# DVR, Divinyl chlorophyllide a 8-vinyl-reductase, chloroplastic in Oryza sativa

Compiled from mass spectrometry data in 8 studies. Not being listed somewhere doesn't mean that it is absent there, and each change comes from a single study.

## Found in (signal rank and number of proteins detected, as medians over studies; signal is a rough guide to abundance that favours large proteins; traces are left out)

leaf (Oryza sativa with Magnaporthe oryzae) | #740 of 2300 (1 study)
leaf | #1500 of 6800 (6 studies, 270 to 2600)
shoot (Oryza sativa with Rhizoctonia solani) | #1700 of 4300 (1 study)
shoot | #2100 of 4300 (1 study)
seedling | #2400 of 4200 (1 study)